# Homo sapiens Non-specific serine/threonine protein kinase (A8K4K4)

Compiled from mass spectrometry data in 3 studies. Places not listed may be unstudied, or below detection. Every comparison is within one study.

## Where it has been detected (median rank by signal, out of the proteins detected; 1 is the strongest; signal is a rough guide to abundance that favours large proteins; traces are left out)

blood platelets | rank 1500 of 4100 (1 study)
gingival fibroblasts (Homo sapiens with Human alphaherpesvirus 1) | rank 2600 of 5200 (1 study)
AML cells | rank 3400 of 5700 (1 study)

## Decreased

HSV-1 infection 36 h vs 0 h [human gingival fibroblasts cultured in vitro]: 1.5-fold (n=3)